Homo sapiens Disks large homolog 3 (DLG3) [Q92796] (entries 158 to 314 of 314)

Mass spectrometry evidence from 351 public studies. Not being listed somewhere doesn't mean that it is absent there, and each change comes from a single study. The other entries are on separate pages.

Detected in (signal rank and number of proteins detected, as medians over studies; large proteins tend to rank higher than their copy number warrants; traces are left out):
  BT-20 cells  no. 4300 of 8100 (1 study)
  22Rv1 cells  no. 3400 of 5100 (1 study)
  COR-L24 cells  no. 4500 of 8500 (1 study)
  retinal pigment epithelium  no. 4100 of 7100 (1 study)
  iPS cells  no. 4100 of 7100 (2 studies, 2700 to 5500)
  Calu-3 cells  no. 4200 of 7400 (2 studies, 3800 to 4600)
  BT-474 cells  no. 3800 of 6100 (3 studies, 2300 to 4400)
  cultured cancer cells  no. 4500 of 8300 (1 study)
  OECM-1 cells  no. 4000 of 6700 (1 study)
  renal proximal tubular epithelial cells  no. 4300 of 7500 (1 study)
  Panc 10.05 cells  no. 3700 of 5500 (1 study)
  kidney cortex  no. 3900 of 6200 (1 study)
  T-REx-293 cells  no. 4200 of 7100 (2 studies, 3600 to 4800)
  HT-29 cells  no. 4600 of 8300 (4 studies, 3900 to 4700)
  Calu-3 cells (Homo sapiens with Severe acute respiratory syndrome coronavirus 2)  no. 4300 of 7400 (3 studies, 3800 to 4700)
  urothelial cells (Homo sapiens with BK polyomavirus)  no. 4400 of 7500 (1 study)
  HEK293T cells  no. 4200 of 7100 (14 studies, middle half 3400 to 4800)
  bronchial epithelial cells (Homo sapiens with Severe acute respiratory syndrome coronavirus 2)  no. 3700 of 5400 (1 study)
  Huh7 cells  no. 4300 of 7400 (4 studies, 3800 to 7300)
  MCF10A cells  no. 4500 of 7800 (2 studies, 4000 to 4900)
  stem cell-derived cerebral organoids  no. 3800 of 5600 (1 study)
  MDA-MB-231 cells  no. 4100 of 6400 (9 studies, middle half 2700 to 4500)
  HPAC cells  no. 4000 of 6100 (1 study)
  renal proximal tubular epithelial cells (Homo sapiens with BK polyomavirus)  no. 4400 of 7500 (1 study)
  foreskin fibroblasts  no. 4800 of 9000 (1 study)
  iPSC-derived midbrain dopaminergic neurons  no. 4200 of 6800 (2 studies, 4200 to 4300)
  iPSC-derived myoblasts  no. 3900 of 5700 (1 study)
  left ventricle  no. 4300 of 6700 (2 studies, 3800 to 4800)
  NCI-H929 cells  no. 4800 of 8500 (1 study)
  RKO cells  no. 4500 of 7300 (2 studies)
  PEO1 cells  no. 4200 of 6300 (1 study)
  LPS141 cells  no. 4400 of 6600 (1 study)
  T-ALL cells  no. 4700 of 7500 (1 study)
  urothelial cells  no. 4700 of 7500 (1 study)
  ARPE-19 cells  no. 4900 of 8300 (1 study)
  metastatic pancreatic ductal adenocarcinoma tumor  no. 4500 of 7000 (1 study)
  LP-1 cells  no. 4900 of 8100 (1 study)
  A-498 cells  no. 4700 of 7400 (1 study)
  Huh7 cells (Homo sapiens with Severe acute respiratory syndrome coronavirus 2)  no. 4800 of 7600 (1 study)
  cancer cell lines  no. 4600 of 6900 (2 studies, 4200 to 5000)
  cultured breast cell line  no. 4600 of 6900 (1 study)
  Mast97 cells  no. 5100 of 8700 (1 study)
  gastric cancer cell lines  no. 4800 of 7500 (1 study)
  HaCaT cells  no. 5400 of 9000 (2 studies, 4700 to 6000)
  1321N1 cells  no. 5900 of 11000 (1 study)
  SH-SY5Y cells  no. 5400 of 9000 (2 studies, 5100 to 5700)
  HEK293 Flp-In cells  no. 5300 of 8400 (1 study)
  Flp-In T-REx 293 cells  no. 5400 of 8300 (1 study)
  articular chondrocytes  no. 5000 of 7200 (1 study)
  SNU-C5 cells (Homo sapiens with Escherichia coli)  no. 5900 of 9100 (1 study)
  NALM-6 cells  no. 5600 of 8100 (1 study)
  JJN-3 cells  no. 5800 of 8400 (1 study)
  Jurkat cells  no. 5900 of 8400 (3 studies, 3900 to 6000)
  IMR-90 cells  no. 5900 of 8500 (1 study)
  SK-MEL-28 cells  no. 7200 of 11000 (1 study)

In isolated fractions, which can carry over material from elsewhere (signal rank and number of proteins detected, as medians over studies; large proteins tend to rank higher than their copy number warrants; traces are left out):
  angular gyrus, sarkosyl-insoluble fraction  no. 660 of 7500 (1 study)
  Expi293F cells, extracellular vesicles  no. 760 of 2900 (1 study)
  hippocampus, lysis buffer extract  no. 960 of 4300 (1 study)
  HEK293F cells, cytoplasm  no. 1200 of 5700 (1 study)
  HEK293F cells, nucleus  no. 1200 of 5100 (1 study)
  LAPC-4 cells, extracellular vesicles  no. 1300 of 5600 (1 study)
  cerebral cortex, synaptoneurosomes  no. 1400 of 5400 (1 study)

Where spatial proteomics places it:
  mitochondrion  NCI-H1975 cells, NCI-H2009 cells
  plasma membrane  HEK293 cells

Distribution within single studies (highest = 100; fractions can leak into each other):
  endometrium cancer cell lines 100, prostate cancer cell lines 94, ovary cancer cell lines 89, large intestine cancer cell lines 76, down to pleura cancer cell lines 16
  HCC70 cells 100, HCC1187 cells 94, SK-BR-3 cells 90, MCF7 cells 85, down to BT-549 cells 35
  MDA-MB-453 cells 100, SUM185PE cells 100, HCC2157 cells 83, HCC1937 cells 65, down to BT-549 cells 38
  embryonic stem cells 100, embryoid bodies 94, foreskin fibroblasts 58
  embryonic stem cells 100, embryoid bodies 84, foreskin fibroblasts 50
  HEK293T cells 100, Jurkat cells 44, SK-N-AS cells 21, CAL-33 cells 12
  HCT116 cells 100, HEK293T cells 84, RPE1 cells 55, U2OS cells 14
  MCF7 cells 100, LPS141 cells 45, NCI-H1975 cells 27, K562 cells 25, down to SK-MEL-147 cells 6
  AsPC-1 cells 100, Panc 10.05 cells 34, HPAC cells 30, SW1990 cells 13
  LNCaP cells 100, MCF7 cells 50, HEK293 cells 42, Jurkat cells 11, down to RKO cells 2

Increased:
  SARS-CoV-2 infection vs mock [primary human brain astrocytes cultured from healthy cortical tissue]: 1.5x (n=3)
  HIV-1 and SARS-CoV-2 co-infection vs mock [primary human brain astrocytes cultured from healthy cortical tissue]: 1.6x (n=3)
  24 h after induction vs uninduced, both DMSO vehicle [chromatin fraction of human BLaER1 cells]: 1.9x (n=3)
  SARS-CoV-2 infection vs mock, both vehicle-treated [primary normal human bronchial epithelial cells (NHBE) grown in culture]: 1.6x (n=6)
  tazemetostat vs DMSO, wild-type HIV-1 infection [human CD4+ T cells infected in vitro with wild-type HIV-1]: 1.8x (n=6)
  interferon gamma (600 ng/ml, 48 h) vs DMSO vehicle control [colorectal cancer patient-derived organoid cells expanded in culture]: 1.6x (n=3)
  14 days of differentiation (PBS) vs undifferentiated [human neural stem cells differentiated in culture for 14 days vs human neural stem cells in culture]: 1.8x (n=3)
  USP18 knockout vs wild type, both treated with IFN [human HAP1 cells]: 1.6x (n=3)
  GTPBP8 knockout vs wild type [mitochondria isolated from human HEK293 cells]: 2x (n=3)
  ATP5F1B knockout vs wild type [human HEK293 cells]: 1.6x (n=3)
  HNF4A DNA-binding domain deletion vs wild type, at day 9 [hepatic progenitor cells (day 9 of differentiation) derived from human embryonic stem cells]: quantified only in Day 9 DBD mutant (n=4)
  25 µM mitragynine (24 h) vs DMSO vehicle [human HT-29 colorectal adenocarcinoma cells]: 1.6x (n=5)
  Ngn2-induced neurons (18 days) vs hiPSCs [human hiPSC-derived Ngn2-induced neurons vs human hiPSCs]: 2.4x (n=2)
  9 days of differentiation vs undifferentiated iPSCs [human iPSC-derived NGN2-induced glial-free excitatory neurons (igNeurons) differentiated from iPSCs]: 3.5x (n=3)
  day 40 neurons vs undifferentiated iPSCs [human iPSC-derived NGN2-induced glial-free excitatory neurons (igNeurons) differentiated from iPSCs]: 4.3x (n=3)
  day 7 of neuronal induction vs undifferentiated iPSCs [human iPSC-derived cells carrying doxycycline-inducible NGN2, cultured feeder-free]: 2.2x (n=3)
  day 14 of neuronal induction vs undifferentiated iPSCs [human iPSC-derived cells carrying doxycycline-inducible NGN2, cultured feeder-free]: 2.5x (n=3)
  iPSC 201B7 vs parental dermal fibroblasts [human induced pluripotent stem cells 201B7 vs human dermal fibroblasts HDF1388 in culture]: 18x (n=3)
  day 7 of neuronal differentiation vs undifferentiated iPSCs [human KOLF2.1J iPSCs differentiated into neurons in culture]: 2.4x (n=5)
  day 10 of neuronal differentiation vs undifferentiated iPSCs [human KOLF2.1J iPSCs differentiated into neurons in culture]: 4x (n=5)
  day 14 of neuronal differentiation vs undifferentiated iPSCs [human KOLF2.1J iPSCs differentiated into neurons in culture]: 4.4x (n=5)
  day 21 of neuronal differentiation vs undifferentiated iPSCs [human KOLF2.1J iPSCs differentiated into neurons in culture]: 4x (n=5)
  day 28 of neuronal differentiation vs undifferentiated iPSCs [human KOLF2.1J iPSCs differentiated into neurons in culture]: 3.9x (n=5)
  day 4 of differentiation vs day 0 iPSCs [human Ff-I01 iPSCs differentiated into hepatocyte-like cells in 2D culture]: 1.5x (n=2)
  day 7 of differentiation vs day 0 iPSCs [human Ff-I01 iPSCs differentiated into hepatocyte-like cells in 2D culture]: 1.4x (n=3)
  LNCaP prostate cancer cells vs benign RWPE-1 cells, both in MEM [human LNCaP prostate cancer cells vs human RWPE-1 benign prostate epithelial cells]: 2.3x (n=3)
  day 15 of differentiation vs day 0, wild type [human LUHMES cells differentiated towards neurons in culture]: quantified only in WT day 15 (n=3)
  STARD7 shRNA knockdown vs control shRNA [human MCF7 breast cancer cells]: 1.8x (n=3)
  PC3 prostate cancer cells vs benign RWPE-1 cells, both in MEM [human PC3 prostate cancer cells vs human RWPE-1 benign prostate epithelial cells]: 2.9x (n=3)
  acidic pH 6.4 vs pH 7.4, both in hypoxia [human SW1222 colorectal cancer cells]: 1.5x (n=3)
  SW620 vs SW480 cells [human SW620 colorectal adenocarcinoma cells vs human SW480 colorectal adenocarcinoma cells]: 1.4x (n=3)

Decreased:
  adrenocortical tumour vs normal adrenal tissue [adrenal gland tissue from children]: 1.8x (n=32)
  invasive carcinoma vs FOXJ1-negative epithelium [laser-microdissected epithelial cells from human fallopian tube lesions and high-grade serous carcinoma]: 2.3x (n=6)
  TGFB1 (10 ng/mL, 48 h) vs untreated [human HCCLM3 hepatocellular carcinoma cells]: 1.6x (n=3)
  BRG1 knockout after 8 months vs early time point [human HCT116 colorectal cancer cells]: 1.4x (n=2)
  auxin-induced UPF1 depletion (24 h) vs DMSO [human HCT116 cells with auxin-inducible degron-tagged UPF1]: 1.5x (n=4)
  NDUFA8 knockout vs wild type [human HEK293T cells]: 2x (n=3)
  TIMMDC1 knockout vs wild type [human HEK293T cells]: 2.1x (n=3)
  ATP5PD knockout vs wild type [human HEK293T cells]: 2.8x (n=3)
  14 days on 3D PDMS scaffolds vs day 0 [CD34-positive hematopoietic stem cells from mobilized peripheral blood of healthy donors, expanded in vitro]: 1.7x (n=4)
  Torin2 (24 h) vs DMSO [human HMC3 microglial cells]: 1.8x (n=3)
  Inflachromene (5 days) vs untreated [proliferative early-passage human IMR90 lung fibroblasts]: 1.9x (n=3)
  hydrogen peroxide (2 h, lysed 24 h later) vs untreated [proliferative early-passage human IMR90 lung fibroblasts]: 1.9x (n=3)
  induced hepatocytes vs iPSCs, both control [induced hepatocytes differentiated from human iPSCs in culture vs human induced pluripotent stem cells]: 1.7x (n=5)
  day 1 vs day 0 of neuronal differentiation [H9 human embryonic stem cells differentiating into induced neurons by NGN2 induction]: 1.3x (n=2)
  passage 0 vs day 17 of differentiation [human induced pluripotent stem cells differentiated into keratinocytes in culture]: 1.7x (n=5)
  HSV-1 (MOI 1, 5 days) vs mock infection [human iPSC-derived (KOLF2.1J) neurons differentiated for 21 days]: 1.6x (n=3)
  apical-out suspension culture vs Matrigel culture, both in differentiation medium for 6 days [human jejunal enteroids derived from adult stem cells]: 2.1x (n=4)
  imatinib-resistant ImR vs parental K562, both drug-free [human K562 chronic myeloid leukemia cells and their imatinib-resistant derivative ImR]: 1.7x (n=4)
  MALAT1 knockdown vs negative control [human LM3 hepatocellular carcinoma cells]: 1.6x (n=3)
  squamous cell carcinoma vs adenocarcinoma [early-stage non-small cell lung cancer tumours]: 1.7x (n=32)
  squamous cell carcinoma vs adenocarcinoma [primary non-small cell lung tumours from patients]: 2.5x (n=24)
  BMH-21 (18 h) vs untreated [human MDA-MB-231 breast cancer cells]: 1.5x (n=5)
  500 nM brequinar (7 days) vs DMSO [human PaTu-8902 pancreatic cancer cells]: 1.3x (n=3)
  5 uM brequinar (7 days) vs DMSO [human PaTu-8902 pancreatic cancer cells]: 2x (n=3)
  48 h after enzymatic dissociation vs undissociated monolayer [human induced pluripotent stem cell-derived retinal pigment epithelium monolayers]: 1.4x (n=3)
  2 days after wounding vs 1 day after wounding [full-thickness skin biopsies from leg wounds of healthy older adults]: 1.6x (n=14)
  7 days after wounding vs 1 day after wounding [full-thickness skin biopsies from leg wounds of healthy older adults]: 3.9x (n=14)
  TBXT-inhibiting DARPin D4 vs control DARPin E3_5, both with non-targeting sgRNA [human UM-Chor1 chordoma cells expressing Cas9]: 1.9x (n=3)
  TBXT-inhibiting DARPin D4 vs control DARPin E3_5, both with IGFBP3 knockout [human UM-Chor1 chordoma cells expressing Cas9]: 1.9x (n=3)

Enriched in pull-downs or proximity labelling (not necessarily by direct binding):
  Kir2.1 wild-type BioID vs transmembrane control BioID [BirA*-FLAG bait BioID streptavidin pull-downs from human Flp-In T-REx 293 cells]: quantified only in Kir2.1 WT (n=3)
  Kir2.1 Δ314-315 mutant BioID vs transmembrane control BioID [BirA*-FLAG bait BioID streptavidin pull-downs from human Flp-In T-REx 293 cells]: quantified only in Kir2.1 mutant (n=3)
  GFP-NRBP1 pull-down vs wild-type cells (no GFP), both treated with 0.5 M sorbitol for 30 min [anti-GFP pull-downs from human HEK293 cells]: 3.1x (n=5, technical repeats)
  AMP-Rlig1 pull-down vs bead control, menadione-treated cells [pull-downs with recombinant AMP-Rlig1 from lysates of human HEK293 Rlig1-knockout cells vs pull-downs with beads alone from lysates of human HEK293 Rlig1-knockout cells]: 3.5x (n=3)
  late endosome/lysosome APEX2 (LAMTOR1) vs cytosolic APEX2 (NES) [streptavidin pull-downs of APEX2-biotinylated proteins from human HEK293T cells]: 2.1x (n=3)

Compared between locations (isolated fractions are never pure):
  late vs early endosomes, infected without amphotericin B [Homo sapiens A549 cells]: 1.8x lower (n=3)
  heparin cation exchange peak vs protein extract [guanidine-HCl extracts of thoracic aortic aneurysm tissue from patients]: 29x higher (n=4)
  density fraction 8 vs fraction 1 [extracellular vesicles isolated by density gradient from postmortem brain tissue of individuals with Alzheimer's disease]: 3.4x lower (n=5)
  membrane/organelle fraction vs cytosol, resting cells [Homo sapiens CD4+ T cells]: 2.8x higher (n=3)
  isolated cerebral vessels vs bulk cortical tissue [cortical brain tissue of healthy adult humans]: 7x lower (n=4)
  heavy EVs vs small EVs [conditioned medium of human DiFi colorectal cancer cells grown in a 3D hollow-fiber bioreactor]: quantified only in Small EVs (n=4)
  non-vesicular fraction vs small EVs [conditioned medium of human DiFi colorectal cancer cells grown in a 3D hollow-fiber bioreactor]: quantified only in Small EVs (n=4)
  foreskin fibroblasts vs H9 embryonic stem cells [Homo sapiens]: 1.7x lower (n=3)
  foreskin fibroblasts vs HS980 embryonic stem cells [Homo sapiens]: 2x lower (n=3)
  islets vs exocrine tissue, non-pregnant [Homo sapiens]: 1.8x lower (n=6)
  small extracellular vesicles vs cell lysate [human SW480 colorectal cancer cells]: quantified only in SW480 sEV (n=3)
  large extracellular vesicles vs cell lysate [human SW480 colorectal cancer cells]: quantified only in SW480 lEV (n=3)
  extracellular vesicles vs whole cell lysate [Homo sapiens trophectoderm stem cells]: quantified only in EVs (n=6)

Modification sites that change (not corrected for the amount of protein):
  S493 phosphorylation (Q92796): 10% serum (10 min) vs untreated [human cardiac myocytes (HCM) in culture]: 6.3x lower (n=4)
  Y367 phosphorylation (Q92796): 10% serum (10 min) vs untreated [human cardiac myocytes (HCM) in culture]: 4.3x lower (n=4)
  Y673 phosphorylation (Q92796): erdafitinib-resistant vs parental [human JMSU1 bladder cancer cells]: 4.8x higher (n=3)
  Y673 phosphorylation (Q92796): PTPRK knockout vs wild type [human MCF10A cells, confluent, 24 h after medium change]: 1.7x higher (n=3)
  Y673 phosphorylation (Q92796): pancreatic tumor vs non-tumor tissue [human pancreatic tissue]: 3x lower (n=15)